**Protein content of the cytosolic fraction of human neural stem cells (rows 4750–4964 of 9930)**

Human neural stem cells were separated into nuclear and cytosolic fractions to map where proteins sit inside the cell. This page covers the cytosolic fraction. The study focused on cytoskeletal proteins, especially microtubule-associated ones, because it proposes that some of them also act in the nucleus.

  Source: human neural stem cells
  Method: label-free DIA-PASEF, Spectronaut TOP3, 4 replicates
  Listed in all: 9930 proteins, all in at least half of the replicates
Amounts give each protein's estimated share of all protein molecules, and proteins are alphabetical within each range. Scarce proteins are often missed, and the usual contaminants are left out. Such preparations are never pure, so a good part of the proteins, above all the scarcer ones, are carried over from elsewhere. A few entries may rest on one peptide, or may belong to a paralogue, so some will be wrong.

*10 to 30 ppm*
ACSF3 (Malonate--CoA ligase ACSF3, mitochondrial) [Q4G176]: known location: mitochondrion; AEBP2 (Zinc finger protein AEBP2) [Q6ZN18]: known location: nucleus; AGAP1 (Arf-GAP with GTPase, ANK repeat and PH domain-containing protein 1) [Q9UPQ3]: known location: cytoplasm; AKAP17A (A-kinase anchor protein 17A) [Q02040]: known location: nucleus; ANKRD52 (Serine/threonine-protein phosphatase 6 regulatory ankyrin repeat subunit C) [Q8NB46]; ANTXR1 (Anthrax toxin receptor 1) [Q9H6X2]: known location: cell membrane and cell projection; ARHGEF12 (Rho guanine nucleotide exchange factor 12) [Q9NZN5]: known location: cytoplasm and membrane; ARNT (Aryl hydrocarbon receptor nuclear translocator) [P27540]: known location: nucleus; ATE1 (Arginyl-tRNA--protein transferase 1) [O95260]: known location: nucleus and cytoplasm; ATRN (Attractin) [O75882]: known location: cell membrane and secreted; B4GALT4 (Beta-1,4-galactosyltransferase 4) [O60513]: known location: Golgi and secreted; BACH1 (Transcription regulator protein BACH1) [O14867]: known location: nucleus; BID (BH3-interacting domain death agonist) [P55957]: known location: cytoplasm and mitochondrion; C19orf53 (Leydig cell tumor 10 kDa protein homolog) [Q9UNZ5]; C2orf49 (Ashwin) [Q9BVC5]: known location: nucleus; CACUL1 (CDK2-associated and cullin domain-containing protein 1) [Q86Y37].
CARMIL1 (F-actin-uncapping protein LRRC16A) [Q5VZK9]: known location: cytoplasm and cytoskeleton; CBX2 (Chromobox protein homolog 2) [Q14781]: known location: nucleus and chromosome; CCDC117 (Coiled-coil domain-containing protein 117) [Q8IWD4]: known location: cytoplasm and cytoskeleton; CCDC127 (Coiled-coil domain-containing protein 127) [Q96BQ5]; CCDC167 (Coiled-coil domain-containing protein 167) [Q9P0B6]: known location: membrane; CCDC93 (Coiled-coil domain-containing protein 93) [Q567U6]: known location: early endosome; CCNB2 (G2/mitotic-specific cyclin-B2) [O95067]; CDC20 (Cell division cycle protein 20 homolog) [Q12834]: known location: cytoplasm and cytoskeleton; CDC40 (Pre-mRNA-processing factor 17) [O60508]: known location: nucleus; CDK5RAP1 (Mitochondrial tRNA methylthiotransferase CDK5RAP1) [Q96SZ6]: known location: mitochondrion; CELF2 (CUGBP Elav-like family member 2) [O95319]: known location: nucleus and cytoplasm; CEP112 (Centrosomal protein of 112 kDa) [Q8N8E3]: known location: cytoplasm and cytoskeleton; CHMP3 (Charged multivesicular body protein 3) [Q9Y3E7]: known location: cytoplasm and cytosol; CHMP7 (Charged multivesicular body protein 7) [Q8WUX9]: known location: cytoplasm and nucleus; CKAP2L (Cytoskeleton-associated protein 2-like) [Q8IYA6]: known location: cytoplasm and cytoskeleton; CLCN7 (H(+)/Cl(-) exchange transporter 7) [P51798]: known location: lysosome.
CMTM7 (CKLF-like MARVEL transmembrane domain-containing protein 7) [Q96FZ5]: known location: membrane; CNIH1 (Protein cornichon homolog 1) [O95406]: known location: endoplasmic reticulum and Golgi; COG3 (Conserved oligomeric Golgi complex subunit 3) [Q96JB2]: known location: Golgi; COMMD10 (COMM domain-containing protein 10) [Q9Y6G5]: known location: cytoplasm and nucleus; COPS9 (COP9 signalosome complex subunit 9) [Q8WXC6]: known location: nucleus and cytoplasm; COQ8A (Atypical kinase COQ8A, mitochondrial) [Q8NI60]: known location: mitochondrion; COX7A2L (Cytochrome c oxidase subunit 7A2-like, mitochondrial) [O14548]: known location: mitochondrion; CRACD (Capping protein-inhibiting regulator of actin dynamics) [Q6ZU35]: known location: cytoplasm and cytosol; CRAMP1 (Protein cramped-like) [Q96RY5]: known location: nucleus; CYB5R4 (Cytochrome b5 reductase 4) [Q7L1T6]: known location: endoplasmic reticulum; DAGLB (Diacylglycerol lipase-beta) [Q8NCG7]: known location: cell membrane; DDB2 (DNA damage-binding protein 2) [Q92466]: known location: nucleus and chromosome; DEPDC1B (DEP domain-containing protein 1B) [Q8WUY9]; DERPC (Decreased expression in renal and prostate cancer protein) [P0CG12]: known location: nucleus; DMTF1 (Cyclin-D-binding Myb-like transcription factor 1) [Q9Y222]: known location: nucleus; DNA2 (DNA replication ATP-dependent helicase/nuclease DNA2) [P51530]: known location: nucleus and mitochondrion.
DNAAF2 (Protein kintoun) [Q9NVR5]: known location: cytoplasm and dynein axonemal particle; DNAJB12 (DnaJ homolog subfamily B member 12) [Q9NXW2]: known location: endoplasmic reticulum and nucleus; DNMBP (Dynamin-binding protein) [Q6XZF7]: known location: cytoplasm and Golgi; DPP7 (Dipeptidyl peptidase 2) [Q9UHL4]: known location: lysosome and cytoplasmic vesicle; DSN1 (Kinetochore-associated protein DSN1 homolog) [Q9H410]: known location: nucleus and chromosome; EPHA7 (Ephrin type-A receptor 7) [Q15375]: known location: cell membrane; EXOC6 (Exocyst complex component 6) [Q8TAG9]: known location: cytoplasm and perinuclear region; FADD (FAS-associated death domain protein) [Q13158]: known location: cytoplasm; FAM171A2 (Protein FAM171A2) [A8MVW0]: known location: membrane; FAM193A (Protein FAM193A) [P78312]; FBXO2 (F-box only protein 2) [Q9UK22]: known location: cytoplasm and microsome membrane; FNTB (Protein farnesyltransferase subunit beta) [P49356]; FYTTD1 (UAP56-interacting factor) [Q96QD9]: known location: nucleus and nucleoplasm; FZD8 (Frizzled-8) [Q9H461]: known location: membrane and Golgi; GATB (Glutamyl-tRNA(Gln) amidotransferase subunit B, mitochondrial) [O75879]: known location: mitochondrion; GDAP2 (Ganglioside-induced differentiation-associated protein 2) [Q9NXN4].
GFER (FAD-linked sulfhydryl oxidase ALR) [P55789]: known location: mitochondrion and cytoplasm; GJA1 (Gap junction alpha-1 protein) [P17302]: known location: cell membrane and cell junction; GMNN (Geminin) [O75496]: known location: cytoplasm and nucleus; GOLGA5 (Golgin subfamily A member 5) [Q8TBA6]: known location: Golgi; GOLPH3L (Golgi phosphoprotein 3-like) [Q9H4A5]: known location: Golgi; GTF2H3 (General transcription factor IIH subunit 3) [Q13889]: known location: nucleus; HAUS2 (HAUS augmin-like complex subunit 2) [Q9NVX0]: known location: cytoplasm and cytoskeleton; HDHD3 (Haloacid dehalogenase-like hydrolase domain-containing protein 3) [Q9BSH5]; HPS6 (BLOC-2 complex member HPS6) [Q86YV9]: known location: microsome membrane and cytoplasm; HUNK (Hormonally up-regulated neu tumor-associated kinase) [P57058]; IDH3A (Isocitrate dehydrogenase [NAD] subunit alpha, mitochondrial) [P50213]: known location: mitochondrion; IFT81 (Intraflagellar transport protein 81 homolog) [Q8WYA0]: known location: cell projection and cilium; IFT88 (Intraflagellar transport protein 88 homolog) [Q13099]: known location: cytoplasm and cytoskeleton; INPP5K (Inositol polyphosphate 5-phosphatase K) [Q9BT40]: known location: endoplasmic reticulum and cytoplasm; INTS2 (Integrator complex subunit 2) [Q9H0H0]: known location: nucleus and cytoplasm; IPO13 (Importin-13) [O94829]: known location: cytoplasm and nucleus.
IRF2BP2 (Interferon regulatory factor 2-binding protein 2) [Q7Z5L9]: known location: cytoplasm and nucleus; ITCH (E3 ubiquitin-protein ligase Itchy homolog) [Q96J02]: known location: cell membrane and cytoplasm; ITM2C (Integral membrane protein 2C) [Q9NQX7]: known location: lysosome and cell membrane; KCTD12 (BTB/POZ domain-containing protein KCTD12) [Q96CX2]: known location: presynaptic cell membrane and postsynaptic cell membrane; KDM5C (Lysine-specific demethylase 5C) [P41229]: known location: nucleus; KGD4 (Alpha-ketoglutarate dehydrogenase component 4) [P82909]: known location: mitochondrion; KNL1 (Outer kinetochore KNL1 complex subunit KNL1) [Q8NG31]: known location: nucleus and chromosome; KRR1 (KRR1 small subunit processome component homolog) [Q13601]: known location: nucleus and nucleolus; LAMA5 (Laminin subunit alpha-5) [O15230]: known location: secreted and extracellular space; LDAF1 (Lipid droplet assembly factor 1) [Q96B96]: known location: endoplasmic reticulum and lipid droplet; LRCH3 (DISP complex protein LRCH3) [Q96II8]: known location: cytoplasm; LRRC41 (Leucine-rich repeat-containing protein 41) [Q15345]; LRRC42 (Leucine-rich repeat-containing protein 42) [Q9Y546]; LRRN1 (Leucine-rich repeat neuronal protein 1) [Q6UXK5]: known location: membrane; MAGT1 (Dolichyl-diphosphooligosaccharide--protein glycosyltransferase subunit MAGT1) [Q9H0U3]: known location: cell membrane and endoplasmic reticulum; MAK16 (Protein MAK16 homolog) [Q9BXY0]: known location: nucleus and nucleolus.
MAPK6 (Mitogen-activated protein kinase 6) [Q16659]: known location: cytoplasm and nucleus; MED6 (Mediator of RNA polymerase II transcription subunit 6) [O75586]: known location: nucleus; METTL1 (tRNA (guanine-N(7)-)-methyltransferase) [Q9UBP6]: known location: nucleus; MEX3B (RNA-binding protein MEX3B) [Q6ZN04]: known location: nucleus and cytoplasm; MGRN1 (E3 ubiquitin-protein ligase MGRN1) [O60291]: known location: early endosome and cytoplasm; MICALL1 (MICAL-like protein 1) [Q8N3F8]: known location: recycling endosome membrane and late endosome membrane; MICOS13 (MICOS complex subunit MIC13) [Q5XKP0]: known location: mitochondrion; MICU1 (Calcium uptake protein 1, mitochondrial) [Q9BPX6]: known location: mitochondrion; MICU2 (Calcium uptake protein 2, mitochondrial) [Q8IYU8]: known location: mitochondrion; MOB3A (MOB kinase activator 3A) [Q96BX8]; MT-CYB (Cytochrome b) [P00156]: known location: mitochondrion; MTHFSD (Methenyltetrahydrofolate synthase domain-containing protein) [Q2M296]; MTO1 (5-taurinomethyluridine-[tRNA] synthase subunit MTO1, mitochondrial) [Q9Y2Z2]: known location: mitochondrion; MYDGF (Myeloid-derived growth factor) [Q969H8]: known location: secreted and endoplasmic reticulum; MYOF (Myoferlin) [Q9NZM1]: known location: cell membrane and nucleus; NADSYN1 (Glutamine-dependent NAD(+) synthetase) [Q6IA69].
NAGLU (Alpha-N-acetylglucosaminidase) [P54802]: known location: lysosome; NCOR1 (Nuclear receptor corepressor 1) [O75376]: known location: nucleus; NEDD4 (E3 ubiquitin-protein ligase NEDD4) [P46934]: known location: cytoplasm and nucleus; NEK6 (Serine/threonine-protein kinase Nek6) [Q9HC98]: known location: cytoplasm and nucleus; NENF (Neudesin) [Q9UMX5]: known location: secreted and extracellular space; NMNAT1 (Nicotinamide/nicotinic acid mononucleotide adenylyltransferase 1) [Q9HAN9]: known location: nucleus; NOP16 (Nucleolar protein 16) [Q9Y3C1]: known location: nucleus and nucleolus; NQO1 (NAD(P)H dehydrogenase [quinone] 1) [P15559]: known location: cytoplasm and cytosol; NTAQ1 (Protein N-terminal glutamine amidohydrolase) [Q96HA8]: known location: cytoplasm and cytosol; OCIAD2 (OCIA domain-containing protein 2) [Q56VL3]: known location: endosome and mitochondrion; OGFOD3 (2-oxoglutarate and iron-dependent oxygenase domain-containing protein 3) [Q6PK18]: known location: membrane; OXR1 (Oxidation resistance protein 1) [Q8N573]: known location: mitochondrion; P3H4 (Endoplasmic reticulum protein SC65) [Q92791]: known location: endoplasmic reticulum; PARL (Presenilin-associated rhomboid-like protein, mitochondrial) [Q9H300]: known location: mitochondrion and nucleus; PDK1 ([Pyruvate dehydrogenase (acetyl-transferring)] kinase isozyme 1, mitochondrial) [Q15118]: known location: mitochondrion; PDP1 ([Pyruvate dehydrogenase [acetyl-transferring]]-phosphatase 1, mitochondrial) [Q9P0J1]: known location: mitochondrion.
PHYH (Phytanoyl-CoA dioxygenase, peroxisomal) [O14832]: known location: peroxisome; PIAS1 (E3 SUMO-protein ligase PIAS1) [O75925]: known location: nucleus and pml body; PIBF1 (Progesterone-induced-blocking factor 1) [Q8WXW3]: known location: cytoplasm and cytoskeleton; PIKFYVE (1-phosphatidylinositol 3-phosphate 5-kinase) [Q9Y2I7]: known location: endosome membrane and early endosome membrane; PIP5K1A (Phosphatidylinositol 4-phosphate 5-kinase type-1 alpha) [Q99755]: known location: cell membrane and cytoplasm; PJA2 (E3 ubiquitin-protein ligase Praja-2) [O43164]: known location: cytoplasm and cell membrane; PLEKHG6 (Pleckstrin homology domain-containing family G member 6) [Q3KR16]: known location: cell projection and microvillus; POLR2D (DNA-directed RNA polymerase II subunit RPB4) [O15514]: known location: nucleus; POP5 (Ribonuclease P/MRP protein subunit POP5) [Q969H6]: known location: nucleus and nucleolus; POT1 (Protection of telomeres protein 1) [Q9NUX5]: known location: nucleus and chromosome; PRKACB (cAMP-dependent protein kinase catalytic subunit beta) [P22694]: known location: cytoplasm and cell membrane; PRKD2 (Serine/threonine-protein kinase D2) [Q9BZL6]: known location: cytoplasm and cell membrane; PRKRIP1 (PRKR-interacting protein 1) [Q9H875]: known location: nucleus and nucleolus; PRMT6 (Protein arginine N-methyltransferase 6) [Q96LA8]: known location: nucleus; PTGES2 (Prostaglandin E synthase 2) [Q9H7Z7]: known location: Golgi and cytoplasm; PTPRK (Receptor-type tyrosine-protein phosphatase kappa) [Q15262]: known location: cell junction and adherens junction.
PXK (PX domain-containing protein kinase-like protein) [Q7Z7A4]: known location: cytoplasm and cell membrane; RABIF (Guanine nucleotide exchange factor MSS4) [P47224]; RAVER2 (Ribonucleoprotein PTB-binding 2) [Q9HCJ3]: known location: nucleus and cytoplasm; RBM6 (RNA-binding protein 6) [P78332]: known location: nucleus; RBSN (Rabenosyn-5) [Q9H1K0]: known location: cell membrane and early endosome membrane; RNF5 (E3 ubiquitin-protein ligase RNF5) [Q99942]: known location: cell membrane and mitochondrion; RRN3 (RNA polymerase I-specific transcription initiation factor RRN3) [Q9NYV6]: known location: nucleus and nucleolus; SCAF1 (Splicing factor, arginine/serine-rich 19) [Q9H7N4]: known location: nucleus; SCAPER (S phase cyclin A-associated protein in the endoplasmic reticulum) [Q9BY12]: known location: endoplasmic reticulum and nucleus; SCARA5 (Scavenger receptor class A member 5) [Q6ZMJ2]: known location: cell membrane; SDC4 (Syndecan-4) [P31431]: known location: membrane and secreted; SERF2 (Small EDRK-rich factor 2) [P84101]; SLC35B1 (Solute carrier family 35 member B1) [P78383]: known location: endoplasmic reticulum; SLC38A10 (Solute carrier family 38 member 10) [Q9HBR0]: known location: membrane; SLC38A7 (Sodium-coupled neutral amino acid transporter 7) [Q9NVC3]: known location: lysosome and cell projection; SLC38A9 (Neutral amino acid transporter 9) [Q8NBW4]: known location: lysosome and late endosome membrane.
SLC39A1 (Zinc transporter ZIP1) [Q9NY26]: known location: cell membrane and endoplasmic reticulum; SLC7A1 (High affinity cationic amino acid transporter 1) [P30825]: known location: cell membrane; SLC7A6OS (Probable RNA polymerase II nuclear localization protein SLC7A6OS) [Q96CW6]: known location: cytoplasm and nucleus; SMARCA1 (SWI/SNF-related matrix-associated actin-dependent regulator of chromatin subfamily A member 1) [P28370]: known location: nucleus and chromosome; SMIM7 (Small integral membrane protein 7) [Q9BQ49]: known location: membrane; SNTB1 (Beta-1-syntrophin) [Q13884]: known location: cell membrane and sarcolemma; SNX18 (Sorting nexin-18) [Q96RF0]: known location: endomembrane system and endosome membrane; SOX5 (Transcription factor SOX-5) [P35711]: known location: nucleus; SOX9 (Transcription factor SOX-9) [P48436]: known location: nucleus; SRFBP1 (Serum response factor-binding protein 1) [Q8NEF9]: known location: cytoplasm and perinuclear region; STAM2 (Signal transducing adapter molecule 2) [O75886]: known location: cytoplasm and early endosome membrane; STK3 (Serine/threonine-protein kinase 3) [Q13188]: known location: cytoplasm and nucleus; STX10 (Syntaxin-10) [O60499]: known location: Golgi; SUMO3 (Small ubiquitin-related modifier 3) [P55854]: known location: cytoplasm and nucleus; SVBP (Small vasohibin-binding protein) [Q8N300]: known location: cytoplasm and secreted; SYS1 (Protein SYS1 homolog) [Q8N2H4]: known location: Golgi.
TAF6L (TAF6-like RNA polymerase II p300/CBP-associated factor-associated factor 65 kDa subunit 6L) [Q9Y6J9]: known location: nucleus; TCEA2 (Transcription elongation factor A protein 2) [Q15560]: known location: nucleus; TECPR2 (Tectonin beta-propeller repeat-containing protein 2) [O15040]; TEFM (Transcription elongation factor, mitochondrial) [Q96QE5]: known location: mitochondrion; TENM3 (Teneurin-3) [Q9P273]: known location: cell membrane and cell projection; TEX264 (Testis-expressed protein 264) [Q9Y6I9]: known location: endoplasmic reticulum and cytoplasmic vesicle; TIPIN (TIMELESS-interacting protein) [Q9BVW5]: known location: cytoplasm and nucleus; TMEM65 (Transmembrane protein 65) [Q6PI78]: known location: cell membrane and mitochondrion; TNFAIP8L1 (Tumor necrosis factor alpha-induced protein 8-like protein 1) [Q8WVP5]: known location: cytoplasm; TOP3A (DNA topoisomerase 3-alpha) [Q13472]: known location: mitochondrion; TPX2 (Targeting protein for Xklp2) [Q9ULW0]: known location: nucleus and cytoplasm; TRAPPC6B (Trafficking protein particle complex subunit 6B) [Q86SZ2]: known location: Golgi and endoplasmic reticulum; UACA (Uveal autoantigen with coiled-coil domains and ankyrin repeats) [Q9BZF9]: known location: nucleus and cytoplasm; UBAC2 (Ubiquitin-associated domain-containing protein 2) [Q8NBM4]: known location: endoplasmic reticulum; UBE3C (Ubiquitin-protein ligase E3C) [Q15386]; UQCR11 (Cytochrome b-c1 complex subunit 10) [O14957]: known location: mitochondrion.
USP54 (Ubiquitin carboxyl-terminal hydrolase 54) [Q70EL1]; USP6NL (USP6 N-terminal-like protein) [Q92738]: known location: Golgi and cytoplasmic vesicle; UXS1 (UDP-glucuronic acid decarboxylase 1) [Q8NBZ7]: known location: Golgi; VAMP7 (Vesicle-associated membrane protein 7) [P51809]: known location: cytoplasmic vesicle and secretory vesicle membrane; VMP1 (Vacuole membrane protein 1) [Q96GC9]: known location: endoplasmic reticulum and cell membrane; VPS35L (VPS35 endosomal protein-sorting factor-like) [Q7Z3J2]: known location: membrane and endosome; VPS50 (Syndetin) [Q96JG6]: known location: recycling endosome and membrane; WAPL (Wings apart-like protein homolog) [Q7Z5K2]: known location: nucleus and chromosome; WDR81 (WD repeat-containing protein 81) [Q562E7]: known location: early endosome membrane and late endosome membrane; XPR1 (Solute carrier family 53 member 1) [Q9UBH6]: known location: cell membrane; XRN1 (5'-3' exoribonuclease 1) [Q8IZH2]: known location: cytoplasm; YBEY (Endoribonuclease YbeY) [P58557]: known location: nucleus; YEATS4 (YEATS domain-containing protein 4) [O95619]: known location: nucleus; YIF1A (Protein YIF1A) [O95070]: known location: endoplasmic reticulum and Golgi; YTHDF1 (YTH domain-containing family protein 1) [Q9BYJ9]: known location: cytoplasm and p-body; ZBED1 (E3 SUMO-protein ligase ZBED1) [O96006]: known location: nucleus and pml body.
ZBTB1 (Zinc finger and BTB domain-containing protein 1) [Q9Y2K1]: known location: nucleus and nucleoplasm; ZBTB21 (Zinc finger and BTB domain-containing protein 21) [Q9ULJ3]: known location: nucleus; ZNF22 (Zinc finger protein 22) [P17026]: known location: nucleus; ZNF24 (Zinc finger protein 24) [P17028]: known location: nucleus; ZNF318 (Zinc finger protein 318) [Q5VUA4]: known location: nucleus; ZNF462 (Zinc finger protein 462) [Q96JM2]: known location: nucleus; ZNF777 (Zinc finger protein 777) [Q9ULD5]: known location: nucleus.